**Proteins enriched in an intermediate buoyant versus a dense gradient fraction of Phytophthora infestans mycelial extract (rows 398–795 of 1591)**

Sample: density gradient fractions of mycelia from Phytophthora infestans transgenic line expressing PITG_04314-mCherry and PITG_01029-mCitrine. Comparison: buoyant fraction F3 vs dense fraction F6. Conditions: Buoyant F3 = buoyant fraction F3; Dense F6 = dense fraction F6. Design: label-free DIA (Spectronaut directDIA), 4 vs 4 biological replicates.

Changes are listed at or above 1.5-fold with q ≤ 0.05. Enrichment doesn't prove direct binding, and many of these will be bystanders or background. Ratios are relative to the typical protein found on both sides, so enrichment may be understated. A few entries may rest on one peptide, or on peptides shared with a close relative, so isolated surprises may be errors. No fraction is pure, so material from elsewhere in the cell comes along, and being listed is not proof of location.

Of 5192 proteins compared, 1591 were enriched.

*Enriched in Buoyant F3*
• PITG_10939 – conserved hypothetical protein: 21×, q=0.001
• PITG_12309 – conserved hypothetical protein: 21×, q=0.0001
• PITG_02821 – vacuolar-processing enzyme, putative: 21×, q=0.0005
• PITG_00501 – conserved hypothetical protein: 21×, q=0.002
• PITG_02658 – conserved hypothetical protein: 21×, q=0.0001
• PITG_01913 – dihydroorotate dehydrogenase, mitochondrial precursor: 20×, q=0.0001
• PITG_13434 – sel-1 family protein: 20×, q=0.0009
• PITG_14398 – vacuolar amino acid transporter, putative: 20×, q=0.0002
• PITG_10027 – alpha-N-acetylglucosaminidase (NAGLU), putative: 20×, q=0.0006
• PITG_01648 – conserved hypothetical protein: 20×, q=0.005
• PITG_11011 – conserved hypothetical protein: 20×, q=0.001
• PITG_17929 – signal peptidase complex catalytic subunit SEC11A, putative: 20×, q=0.0003
• PITG_09427 – conserved hypothetical protein: 20×, q=0.0002
• PITG_00724 – conserved hypothetical protein: 20×, q=0.002
• PITG_08002 – glucosylceramidase, putative: 20×, q=7e-05
• PITG_10020 – glucosidase 2 subunit beta-like protein: 20×, q=0.0003
• PITG_18095 – transmembrane protein, putative: 20×, q=0.001
• PITG_08898 – protein kinase, putative: 20×, q=0.0006
• PITG_00506 – syntaxin 7-like protein: 20×, q=0.003
• PITG_03616 – conserved hypothetical protein: 20×, q=0.0003
• PITG_10783 – CorA Metal Ion Transporter (MIT) Family: 20×, q=0.003
• PITG_04638 – conserved hypothetical protein: 20×, q=0.0008
• PITG_02697 – ATP-binding Cassette (ABC) Superfamily: 20×, q=0.0001
• PITG_01470 – syntaxin-like protein: 20×, q=9e-05
• PITG_20344 – conserved hypothetical protein: 20×, q=5e-05
• PITG_08532 – Drug/Metabolite Transporter (DMT) Superfamily: 20×, q=0.003
• PITG_08611 – cell 5A endo-1,4-betaglucanase, putative: 20×, q=0.01
• PITG_16464 – Sulfate Permease (SulP) Family: 20×, q=0.007
• PITG_10053 – conserved hypothetical protein: 20×, q=0.0006
• PITG_12504 – Mitochondrial Carrier (MC) Family: 20×, q=0.0002
• PITG_04010 – APS kinase/ATP sulfurlyase/pyrophosphatase fusion protein: 20×, q=0.0001
• PITG_05616 – UDP-glucose 4-epimerase, putative: 20×, q=0.0006
• PITG_08032 – P-type ATPase (P-ATPase) Superfamily: 20×, q=0.003
• PITG_12228 – NADH-cytochrome b5 reductase, putative: 20×, q=6e-05
• PITG_09964 – cellulose synthase 2: 19×, q=4e-05
• PITG_03335 – callose synthase, putative: 19×, q=5e-05
• PITG_16661 – phosphate carrier protein, putative: 19×, q=7e-05
• PITG_15852 – transmembrane protein, putative: 19×, q=0.0008
• PITG_08980 – conserved hypothetical protein: 19×, q=0.0004
• PITG_13342 – conserved hypothetical protein: 19×, q=0.0003
• PITG_03045 – conserved hypothetical protein: 19×, q=0.008
• PITG_02532 – Ca2 :Cation Antiporter (CaCA) Family: 19×, q=0.0003
• PITG_11704 – lectin, putative: 19×, q=0.0002
• PITG_22319 – UDP-glucose 4-epimerase, putative: 19×, q=0.007
• PITG_04468 – Mitochondrial Carrier (MC) Family: 19×, q=0.0001
• PITG_17383 – hsp70-like protein: 19×, q=0.0009
• PITG_06021 – glucokinase, putative: 19×, q=7e-05
• PITG_16670 – conserved hypothetical protein: 19×, q=0.0002
• PITG_14014 – ATP-binding Cassette (ABC) Superfamily: 19×, q=0.0009
• PITG_05840 – cytochrome b-c1 complex subunit Rieske, putative: 19×, q=6e-05
• PITG_19111 – conserved hypothetical protein: 19×, q=0.007
• PITG_09441 – Mitochondrial Protein Translocase (MPT) Family: 19×, q=0.004
• PITG_00693 – plasma membrane H+-ATPase, putative: 19×, q=4e-05
• PITG_08964 – Mitochondrial Carrier (MC) Family: 19×, q=0.001
• PITG_13235 – putative P-type ATPase: 19×, q=0.0007
• PITG_07926 – glycoprotein-N-acetylgalactosamine 3-beta-galactosyltransferase, putative: 19×, q=0.0007
• PITG_04262 – cysteine protease family C59, putative: 19×, q=0.0008
• PITG_15818 – conserved hypothetical protein: 19×, q=0.002
• PITG_00074 – conserved hypothetical protein: 19×, q=9e-05
• PITG_03425 – glycoside hydrolase, putative: 19×, q=0.0002
• PITG_08687 – Mitochondrial Carrier (MC) Family: 18×, q=0.01
• PITG_00665 – conserved hypothetical protein: 18×, q=0.0007
• PITG_18314 – mitochondrial 2-oxoglutarate/malate carrier protein, putative: 18×, q=4e-05
• PITG_21186 – conserved hypothetical protein: 18×, q=0.0002
• PITG_02787 – conserved hypothetical protein: 18×, q=5e-05
• PITG_12578 – acyl-CoA desaturase 1: 18×, q=0.001
• PITG_03909 – thioredoxin-like protein: 18×, q=0.001
• PITG_06205 – ATP-binding Cassette (ABC) Superfamily: 18×, q=9e-05
• PITG_00688 – cytochrome oxidase assembly protein, putative: 18×, q=0.0004
• PITG_19842 – conserved hypothetical protein: 18×, q=0.004
• PITG_12503 – conserved hypothetical protein: 18×, q=0.008
• PITG_08734 – Chloride Channel (ClC) Family: 18×, q=7e-05
• PITG_06215 – conserved hypothetical protein: 18×, q=0.0003
• PITG_19063 – hypothetical protein: 18×, q=0.004
• PITG_06896 – proline iminopeptidase: 18×, q=0.0003
• PITG_03911 – thioredoxin-like protein: 18×, q=0.0006
• PITG_16132 – phosphatidylinositide phosphatase SAC1: 18×, q=0.0002
• PITG_13256 – conserved hypothetical protein: 18×, q=0.002
• PITG_09193 – aquaporin, putative: 18×, q=0.001
• PITG_00461 – Mitochondrial Carrier (MC) Family: 18×, q=4e-05
• PITG_09890 – alternative oxidase, mitochondrial precursor: 18×, q=0.01
• PITG_06984 – stromal cell-derived factor 2 precursor: 18×, q=0.009
• PITG_07162 – sideroflexin-1-like protein: 18×, q=0.006
• PITG_02430 – conserved hypothetical protein: 18×, q=0.003
• PITG_03790 – conserved hypothetical protein: 18×, q=0.0004
• PITG_13043 – conserved hypothetical protein: 18×, q=0.0003
• PITG_10369 – Mitochondrial Protein Translocase (MPT) Family: 18×, q=8e-05
• PITG_05815 – ATP-binding Cassette (ABC) Superfamily: 18×, q=0.05
• PITG_14818 – guanylate-binding protein, putative: 18×, q=5e-05
• PITG_21336 – patatin like protein: 18×, q=0.001
• PITG_13250 – Mitochondrial Protein Translocase (MPT) Family: 18×, q=0.0003
• PITG_17945 – chitinase, putative: 17×, q=0.0002
• PITG_09954 – patatin-like phospholipase, putative: 17×, q=0.004
• PITG_11036 – NADH dehydrogenase: 17×, q=6e-05
• PITG_17979 – CorA Metal Ion Transporter (MIT) Family: 17×, q=0.001
• PITG_21187 – myoferlin-like protein: 17×, q=7e-05
• PITG_09216 – secreted RxLR effector peptide protein, putative: 17×, q=0.001
• PITG_09998 – conserved hypothetical protein: 17×, q=0.01
• PITG_19127 – conserved hypothetical protein: 17×, q=0.02
• PITG_17663 – conserved hypothetical protein: 17×, q=0.0007
• PITG_03033 – conserved hypothetical protein: 17×, q=7e-05
• PITG_03703 – conserved hypothetical protein: 17×, q=0.0001
• PITG_14888 – conserved hypothetical protein: 17×, q=0.0006
• PITG_20866 – beta-glucan synthesis-associated protein: 17×, q=0.005
• PITG_10765 – beta-glucan synthesis-associated protein, putative: 17×, q=0.0004
• PITG_13289 – thioredoxin-like protein: 17×, q=0.002
• PITG_01721 – Drug/Metabolite Transporter (DMT) Superfamily: 17×, q=0.0002
• PITG_03658 – phosphoglycerate mutase, putative: 17×, q=0.0009
• PITG_19857 – conserved hypothetical protein: 17×, q=0.003
• PITG_01809 – conserved hypothetical protein: 17×, q=0.001
• PITG_21759 – cytochrome P450, putative: 17×, q=0.0008
• PITG_05927 – mitochondrial import inner membrane translocase subunit, putative: 17×, q=0.0002
• PITG_10913 – conserved hypothetical protein: 17×, q=0.006
• PITG_04868 – ADP/ATP translocase, putative: 17×, q=6e-05
• PITG_20146 – Drug/Metabolite Transporter (DMT) Superfamily: 17×, q=0.003
• PITG_07851 – protein kinase: 17×, q=0.001
• PITG_00219 – glucan 1,3-beta-glucosidase, putative: 17×, q=5e-05
• PITG_01034 – Mitochondrial Carrier (MC) Family: 17×, q=0.0001
• PITG_15568 – conserved hypothetical protein: 17×, q=0.0002
• PITG_06015 – glucokinase, putative: 17×, q=0.0004
• PITG_01588 – conserved hypothetical protein: 17×, q=0.0002
• PITG_18974 – conserved hypothetical protein: 17×, q=0.0004
• PITG_06453 – conserved hypothetical protein: 17×, q=0.0009
• PITG_11895 – conserved hypothetical protein: 17×, q=0.0004
• PITG_12852 – conserved hypothetical protein: 17×, q=0.001
• PITG_00291 – scavenger mRNA-decapping enzyme DcpS, putative: 17×, q=0.002
• PITG_10147 – cell division protease ftsH: 17×, q=7e-05
• PITG_11271 – conserved hypothetical protein: 17×, q=0.001
• PITG_08049 – Equilibrative Nucleoside Transporter (ENT) Family: 17×, q=7e-05
• PITG_14110 – endoplasmic reticulum-Golgi intermediate compartment protein, putative: 17×, q=6e-05
• PITG_09898 – ras-like protein: 17×, q=0.002
• PITG_01244 – conserved hypothetical protein: 17×, q=0.0007
• PITG_09872 – cell 5A endo-1,4-betaglucanase: 17×, q=5e-05
• PITG_10462 – conserved hypothetical protein: 17×, q=0.0005
• PITG_00503 – Rab32 family GTPase, putative: 17×, q=5e-05
• PITG_05929 – conserved hypothetical protein: 17×, q=0.008
• PITG_03845 – conserved hypothetical protein: 17×, q=0.01
• PITG_15923 – conserved hypothetical protein: 17×, q=0.04
• PITG_06767 – Gpr7 transmembrane protein: 17×, q=0.008
• PITG_07164 – serine protease family S10, putative: 17×, q=0.001
• PITG_03095 – carbohydrate-binding protein, putative: 16×, q=0.0003
• PITG_02623 – aspartyl protease family A01B, putative: 16×, q=0.0009
• PITG_05839 – conserved hypothetical protein: 16×, q=0.01
• PITG_10888 – Resistance-Nodulation-Cell Division (RND) Superfamily: 16×, q=0.0002
• PITG_03644 – Rab8 family GTPase, putative: 16×, q=0.003
• PITG_03058 – cytochrome P450, putative: 16×, q=0.003
• PITG_17425 – Mitochondrial Carrier (MC) Family: 16×, q=0.001
• PITG_12887 – conserved hypothetical protein: 16×, q=0.001
• PITG_10455 – conserved hypothetical protein: 16×, q=5e-05
• PITG_20799 – conserved hypothetical protein: 16×, q=0.0001
• PITG_09538 – mitochondrial carnitine/acylcarnitine carrier protein, putative: 16×, q=0.0002
• PITG_05127 – fatty acid desaturase, putative: 16×, q=0.001
• PITG_17997 – conserved hypothetical protein: 16×, q=0.03
• PITG_01605 – serine palmitoyltransferase, putative: 16×, q=0.0003
• PITG_15609 – conserved hypothetical protein: 16×, q=0.0006
• PITG_01516 – conserved hypothetical protein: 16×, q=0.003
• PITG_05934 – conserved hypothetical protein: 16×, q=0.001
• PITG_04269 – RXLR effector family protein, putative: 16×, q=0.003
• PITG_08715 – conserved hypothetical protein: 16×, q=0.002
• PITG_19049 – conserved hypothetical protein: 16×, q=0.006
• PITG_19880 – hypothetical protein: 16×, q=0.02
• PITG_07530 – conserved hypothetical protein: 16×, q=0.0001
• PITG_12121 – uridine kinase: 16×, q=0.0007
• PITG_07974 – conserved hypothetical protein: 16×, q=0.0004
• PITG_11225 – P-type ATPase (P-ATPase) Superfamily: 16×, q=0.004
• PITG_02627 – conserved hypothetical protein: 16×, q=9e-05
• PITG_06408 – conserved hypothetical protein: 16×, q=0.001
• PITG_08332 – conserved hypothetical protein: 16×, q=0.0009
• PITG_14108 – conserved hypothetical protein: 16×, q=0.002
• PITG_01855 – mannosyl-oligosaccharide alpha-1,2-mannosidase, putative: 16×, q=0.0004
• PITG_00077 – ubiquitin-specific protease, putative: 16×, q=0.002
• PITG_00324 – neutral ceramidase, putative: 16×, q=0.002
• PITG_19208 – conserved hypothetical protein: 16×, q=0.004
• PITG_10971 – protein kinase, putative: 16×, q=0.0002
• PITG_07039 – N(4)-(Beta-N-acetylglucosaminyl)-L-asparaginase, putative: 16×, q=0.005
• PITG_06255 – conserved hypothetical protein: 16×, q=0.0002
• PITG_07645 – UDP-galactose translocator, putative: 16×, q=0.0008
• PITG_10763 – lysocardiolipin acyltransferase, putative: 16×, q=0.003
• PITG_17965 – conserved hypothetical protein: 16×, q=0.0006
• PITG_05465 – L-gulonolactone oxidase, putative: 16×, q=0.004
• PITG_15773 – CorA Metal Ion Transporter (MIT) Family: 16×, q=0.001
• PITG_08613 – cell 5A endo-1,4-betaglucanase, putative: 16×, q=0.0002
• PITG_05537 – copper-transporting ATPase, putative: 15×, q=0.0002
• PITG_06579 – conserved hypothetical protein: 15×, q=0.0001
• PITG_11703 – lectin, putative: 15×, q=8e-05
• PITG_11963 – ATP-binding Cassette (ABC) Superfamily: 15×, q=0.0002
• PITG_06478 – secreted RxLR effector peptide protein, putative: 15×, q=0.0003
• PITG_04959 – conserved hypothetical protein: 15×, q=0.0009
• PITG_07155 – conserved hypothetical protein: 15×, q=0.006
• PITG_11701 – CLPTM1-like membrane protein, putative: 15×, q=0.0003
• PITG_02521 – conserved hypothetical protein: 15×, q=0.008
• PITG_08780 – Sulfate Permease (SulP) Family: 15×, q=0.02
• PITG_11421 – conserved hypothetical protein: 15×, q=0.0009
• PITG_09707 – mitochondrial import inner membrane translocase subunit Tim17, putative: 15×, q=0.0006
• PITG_10134 – signal peptide peptidase-like, aspartyl protease family A22B, putative: 15×, q=0.001
• PITG_16366 – conserved hypothetical protein: 15×, q=0.002
• PITG_17005 – conserved hypothetical protein: 15×, q=0.0003
• PITG_07340 – conserved hypothetical protein: 15×, q=0.002
• PITG_03371 – acyltransferase, putative: 15×, q=0.003
• PITG_02283 – conserved hypothetical protein: 15×, q=5e-05
• PITG_09769 – hypothetical protein: 15×, q=0.0002
• PITG_00492 – cytochrome c peroxidase, mitochondrial precursor: 15×, q=7e-05
• PITG_05992 – tetrapyrrole (Corrin/Porphyrin) Methylase, putative: 15×, q=0.0006
• PITG_15657 – conserved hypothetical protein: 15×, q=0.003
• PITG_06423 – conserved hypothetical protein: 15×, q=0.0001
• PITG_03877 – conserved hypothetical protein: 15×, q=0.0003
• PITG_06889 – peptidase, putative: 15×, q=5e-05
• PITG_05579 – catalase-peroxidase, putative: 15×, q=0.0004
• PITG_03020 – cysteine protease family C01A, putative: 15×, q=5e-05
• PITG_21523 – cytochrome P450, putative: 15×, q=0.001
• PITG_07292 – hcp beta-lactamase-like protein: 15×, q=0.01
• PITG_10248 – secreted RxLR effector peptide protein, putative: 15×, q=0.001
• PITG_22922 – secreted RxLR effector peptide protein, putative: 15×, q=0.002
• PITG_19537 – calnexin, putative: 15×, q=0.0002
• PITG_03260 – conserved hypothetical protein: 15×, q=0.005
• PITG_19817 – conserved hypothetical protein: 15×, q=0.002
• PITG_11291 – conserved hypothetical protein: 15×, q=0.002
• PITG_00213 – hypothetical protein: 15×, q=0.0006
• PITG_07965 – conserved hypothetical protein: 15×, q=0.006
• PITG_02824 – Sulfate Permease (SulP) Family: 15×, q=0.0002
• PITG_07434 – isoamyl acetate-hydrolyzing esterase 1: 15×, q=0.004
• PITG_17097 – conserved hypothetical protein: 15×, q=0.002
• PITG_10878 – conserved hypothetical protein: 15×, q=0.003
• PITG_10207 – Mitochondrial Carrier (MC) Family: 15×, q=0.0001
• PITG_06673 – Major Facilitator Superfamily (MFS): 14×, q=0.0007
• PITG_03887 – conserved hypothetical protein: 14×, q=0.0009
• PITG_03382 – conserved hypothetical protein: 14×, q=0.004
• PITG_12520 – conserved hypothetical protein: 14×, q=0.004
• PITG_20383 – conserved hypothetical protein: 14×, q=0.0006
• PITG_01447 – serine protease family S10, putative: 14×, q=0.0004
• PITG_05610 – conserved hypothetical protein: 14×, q=0.003
• PITG_18713 – Rab6 family GTPase, putative: 14×, q=0.0008
• PITG_11971 – conserved hypothetical protein: 14×, q=0.001
• PITG_09434 – conserved hypothetical protein: 14×, q=0.001
• PITG_14917 – thioredoxin-like protein: 14×, q=0.0001
• PITG_00827 – prohibitin: 14×, q=7e-05
• PITG_18725 – conserved hypothetical protein: 14×, q=0.005
• PITG_18076 – phosphoglycerate mutase family: 14×, q=0.0001
• PITG_10616 – endoplasmic reticulum-Golgi intermediate compartment protein, putative: 14×, q=0.0009
• PITG_08544 – Solute:Sodium Symporter (SSS) Family: 14×, q=0.003
• PITG_12041 – cysteine protease family C01A, putative: 14×, q=0.003
• PITG_14783 – secreted RxLR effector peptide protein, putative: 14×, q=0.02
• PITG_08851 – FKBP-type peptidyl-prolyl cis-trans isomerase, putative: 14×, q=0.0001
• PITG_07365 – mannosyl-oligosaccharide alpha-1,2-mannosidase, putative: 14×, q=0.0008
• PITG_01476 – conserved hypothetical protein: 14×, q=0.003
• PITG_09666 – conserved hypothetical protein: 14×, q=0.0004
• PITG_19604 – elicitin-like protein: 14×, q=0.001
• PITG_18305 – conserved hypothetical protein: 14×, q=0.0001
• PITG_04895 – conserved hypothetical protein: 14×, q=0.001
• PITG_16492 – conserved hypothetical protein: 14×, q=0.002
• PITG_10324 – atlastin-like protein: 14×, q=5e-05
• PITG_16705 – secreted RxLR effector peptide protein, putative: 14×, q=0.0002
• PITG_12279 – phosphoglycerate mutase family protein: 14×, q=0.005
• PITG_03468 – endoplasmic oxidoreductin, putative: 14×, q=0.0004
• PITG_20193 – Rab5 family GTPase, putative: 14×, q=0.003
• PITG_07029 – palmitoyl-protein thioesterase 1, putative: 14×, q=0.002
• PITG_16353 – conserved hypothetical protein: 14×, q=0.0003
• PITG_02198 – homoserine kinase, putative: 14×, q=8e-05
• PITG_17239 – calcineurin-like phosphoesterase, putative: 14×, q=0.0004
• PITG_12119 – ATPase family AAA domain-containing protein 3A: 14×, q=5e-05
• PITG_10028 – serine palmitoyltransferase, putative: 14×, q=0.0003
• PITG_03936 – ras protein let-60: 14×, q=6e-05
• PITG_09798 – glucan 1,3-beta-glucosidase, putative: 14×, q=4e-05
• PITG_05426 – Major Facilitator Superfamily (MFS): 14×, q=0.0002
• PITG_09430 – trafficking protein particle complex subunit 2, putative: 14×, q=0.0003
• PITG_06992 – glucosidase 2 subunit beta, putative: 14×, q=0.0004
• PITG_06948 – ubiquitin-conjugating enzyme E2, putative: 14×, q=0.0003
• PITG_00437 – conserved hypothetical protein: 14×, q=9e-05
• PITG_15762 – conserved hypothetical protein: 14×, q=0.01
• PITG_12478 – conserved hypothetical protein: 14×, q=0.0006
• PITG_10479 – conserved hypothetical protein: 14×, q=0.003
• PITG_05615 – pyrophosphate-energized vacuolar membrane proton pump, putative: 14×, q=7e-05
• PITG_00380 – sphingosine-1-phosphate lyase, putative: 13×, q=0.0004
• PITG_17262 – ethanolamine-phosphate cytidylyltransferase, putative: 13×, q=0.0002
• PITG_00841 – conserved hypothetical protein: 13×, q=0.0002
• PITG_08599 – thimet oligopeptidase: 13×, q=6e-05
• PITG_11046 – creatine kinase B-type: 13×, q=6e-05
• PITG_06766 – conserved hypothetical protein: 13×, q=0.0006
• PITG_07967 – protein kinase, putative: 13×, q=8e-05
• PITG_11726 – ras family GTPase, putative: 13×, q=9e-05
• PITG_03436 – conserved hypothetical protein: 13×, q=0.0004
• PITG_05617 – UDP-glucose 4-epimerase, putative: 13×, q=0.0007
• PITG_03478 – conserved hypothetical protein: 13×, q=0.004
• PITG_03177 – conserved hypothetical protein: 13×, q=0.0003
• PITG_06852 – ATP-binding Cassette (ABC) Superfamily: 13×, q=0.0004
• PITG_05505 – conserved hypothetical protein: 13×, q=0.0002
• PITG_14131 – conserved hypothetical protein: 13×, q=0.0006
• PITG_15525 – Rab21/Rab5 family GTPase, putative: 13×, q=5e-05
• PITG_13672 – conserved hypothetical protein: 13×, q=0.009
• PITG_05604 – conserved hypothetical protein: 13×, q=0.0005
• PITG_01429 – serine protease family S33, putative: 13×, q=0.0004
• PITG_05540 – conserved hypothetical protein: 13×, q=0.002
• PITG_00299 – alpha-1,3-mannosyltransferase, putative: 13×, q=0.0005
• PITG_16499 – cytochrome P450, putative: 13×, q=0.0008
• PITG_10707 – PpiC-type peptidyl-prolyl cis-trans isomerase, putative: 13×, q=5e-05
• PITG_04450 – Zinc (Zn2)-Iron (Fe2) Permease (ZIP) Family: 13×, q=0.002
• PITG_02348 – conserved hypothetical protein: 13×, q=0.007
• PITG_05560 – conserved hypothetical protein: 13×, q=0.003
• PITG_01945 – conserved hypothetical protein: 13×, q=0.0002
• PITG_00744 – conserved hypothetical protein: 13×, q=0.001
• PITG_01239 – conserved hypothetical protein: 13×, q=9e-05
• PITG_08993 – conserved hypothetical protein: 13×, q=0.0004
• PITG_00681 – Rab1 family GTPase, putative: 13×, q=9e-05
• PITG_16528 – hsp70-like protein: 13×, q=0.0007
• PITG_12836 – UDP-N-acetylglucosamine transferase subunit ALG14: 13×, q=0.001
• PITG_02092 – electron transfer flavoprotein-ubiquinone oxidoreductase, putative: 13×, q=8e-05
• PITG_11060 – conserved hypothetical protein: 13×, q=0.0003
• PITG_11232 – conserved hypothetical protein: 13×, q=0.0003
• PITG_15278 – secreted RxLR effector peptide protein, putative: 13×, q=0.0003
• PITG_00986 – peroxiredoxin-4: 13×, q=6e-05
• PITG_15866 – conserved hypothetical protein: 13×, q=0.002
• PITG_18312 – conserved hypothetical protein: 13×, q=0.0001
• PITG_06176 – conserved hypothetical protein: 13×, q=0.002
• PITG_19730 – 2-acylglycerol O-acyltransferase, putative: 13×, q=0.0006
• PITG_06917 – Phosphatidylinositol-3-phosphate5- kinase (Fab-like: 13×, q=0.002
• PITG_08342 – conserved hypothetical protein: 13×, q=0.002
• PITG_19282 – conserved hypothetical protein: 13×, q=5e-05
• PITG_20121 – conserved hypothetical protein: 13×, q=0.002
• PITG_18298 – coproporphyrinogen III oxidase: 13×, q=0.0001
• PITG_10813 – endoplasmic reticulum metallopeptidase, putative: 13×, q=0.0006
• PITG_02980 – conserved hypothetical protein: 13×, q=0.003
• PITG_07660 – transmembrane protein, putative: 13×, q=0.003
• PITG_00203 – mitochondrial-processing peptidase subunit beta: 13×, q=9e-05
• PITG_17683 – conserved hypothetical protein: 13×, q=0.002
• PITG_02813 – conserved hypothetical protein: 13×, q=0.001
• PITG_02783 – multiple inositol polyphosphate phosphatase 1, putative: 13×, q=0.0006
• PITG_12692 – conserved hypothetical protein: 13×, q=0.005
• PITG_04874 – carbohydrate esterase, putative: 13×, q=0.01
• PITG_14389 – conserved hypothetical protein: 13×, q=0.003
• PITG_17105 – conserved hypothetical protein: 13×, q=0.002
• PITG_02802 – stomatin-like protein: 13×, q=0.0002
• PITG_01058 – conserved hypothetical protein: 13×, q=0.0004
• PITG_08132 – conserved hypothetical protein: 13×, q=0.01
• PITG_07088 – Major Facilitator Superfamily (MFS): 13×, q=0.01
• PITG_12663 – conserved hypothetical protein: 13×, q=0.0006
• PITG_13512 – peptidyl-prolyl cis-trans isomerase B precursor: 12×, q=0.0005
• PITG_08793 – conserved hypothetical protein: 12×, q=0.001
• PITG_11689 – putative GPI-anchored serine-rich hypothetical protein: 12×, q=0.0001
• PITG_15641 – conserved hypothetical protein: 12×, q=0.02
• PITG_05609 – conserved hypothetical protein: 12×, q=0.0004
• PITG_08431 – diacylglycerol acyltransferase, putative: 12×, q=0.02
• PITG_10680 – conserved hypothetical protein: 12×, q=0.001
• PITG_20901 – voltage-dependent anion-selective channel protein, putative: 12×, q=0.0007
• PITG_19864 – conserved hypothetical protein: 12×, q=0.001
• PITG_00335 – conserved hypothetical protein: 12×, q=0.01
• PITG_11723 – vacuolar protein sorting-associated protein, putative: 12×, q=0.0002
• PITG_00070 – conserved hypothetical protein: 12×, q=0.0003
• PITG_09387 – aspartyl protease family A01A, putative: 12×, q=0.0001
• PITG_14723 – conserved hypothetical protein: 12×, q=0.01
• PITG_02920 – conserved hypothetical protein: 12×, q=0.0003
• PITG_05561 – conserved hypothetical protein: 12×, q=0.0002
• PITG_21827 – Rab11 family GTPase, putative: 12×, q=0.0007
• PITG_22858 – conserved hypothetical protein: 12×, q=0.001
• PITG_14810 – conserved hypothetical protein: 12×, q=0.003
• PITG_03388 – lectin, putative: 12×, q=7e-05
• PITG_13178 – elongation of very long chain fatty acids protein, putative: 12×, q=0.0001
• PITG_01049 – conserved hypothetical protein: 12×, q=0.009
• PITG_05360 – conserved hypothetical protein: 12×, q=0.0003
• PITG_09493 – Mitochondrial Protein Translocase (MPT) Family: 12×, q=0.0002
• PITG_02285 – conserved hypothetical protein: 12×, q=0.002
• PITG_21720 – conserved hypothetical protein: 12×, q=0.0004
• PITG_15980 – glycoside hydrolase, putative: 12×, q=0.0002
• PITG_10524 – gastricsin, aspartyl protease family A01A, putative: 12×, q=0.01
• PITG_01580 – conserved hypothetical protein: 12×, q=0.0003
• PITG_13275 – conserved hypothetical protein: 12×, q=0.002
• PITG_07914 – synaptobrevin-like protein: 12×, q=0.0005
• PITG_11677 – diacylglycerol acyltransferase, putative: 12×, q=0.001
• PITG_00110 – cytochrome c1 heme lyase, putative: 12×, q=0.002
• PITG_03901 – serine/threonine protein kinase: 12×, q=0.005
• PITG_13056 – Mitochondrial Carrier (MC) Family: 12×, q=0.003
• PITG_02079 – conserved hypothetical protein: 12×, q=0.007
• PITG_14712 – cell division protease ftsH: 12×, q=0.0002
• PITG_02208 – conserved hypothetical protein: 12×, q=0.02
• PITG_12156 – Annexin (Annexin) Family: 12×, q=0.0003
• PITG_03633 – tRNA wybutosine-synthesizing protein, putative: 12×, q=0.0003
• PITG_17747 – H - or Na -translocating F-type, V-type and A-type ATPase (F-ATPase) Superfamily: 12×, q=5e-05
• PITG_16233 – secreted RxLR effector peptide protein, putative: 12×, q=0.004
• PITG_14939 – glucosidase, putative: 12×, q=0.0007
• PITG_00127 – estradiol 17-beta-dehydrogenase, putative: 12×, q=0.0002
• PITG_04524 – conserved hypothetical protein: 12×, q=0.01
• PITG_09452 – MMP37-like protein: 12×, q=0.0004
• PITG_17479 – conserved hypothetical protein: 12×, q=0.004
• PITG_04610 – dolichyl-diphosphooligosaccharide-protein glycosyltransferase subunit, putative: 12×, q=0.004
• PITG_19550 – phosphatidylserine decarboxylase, putative: 12×, q=0.004
• PITG_02798 – conserved hypothetical protein: 11×, q=0.006
• PITG_03596 – conserved hypothetical protein: 11×, q=0.002
• PITG_04824 – conserved hypothetical protein: 11×, q=0.0002
• PITG_10649 – conserved hypothetical protein: 11×, q=0.002
• PITG_10026 – phosphatidate cytidylyltransferase, putative: 11×, q=0.003
• PITG_13226 – conserved hypothetical protein: 11×, q=0.01
• PITG_06131 – conserved hypothetical protein: 11×, q=0.001
• PITG_04677 – protein kinase: 11×, q=0.03
• PITG_10711 – PpiC-type peptidyl-prolyl cis-trans isomerase, putative: 11×, q=0.0002
• PITG_09867 – calcineurin-like phosphoesterase, putative: 11×, q=0.001
• PITG_02282 – acyl-CoA dehydrogenase, putative: 11×, q=7e-05
• PITG_04937 – conserved hypothetical protein: 11×, q=0.01
• PITG_11965 – conserved hypothetical protein: 11×, q=0.0008
• PITG_02416 – conserved hypothetical protein: 11×, q=0.01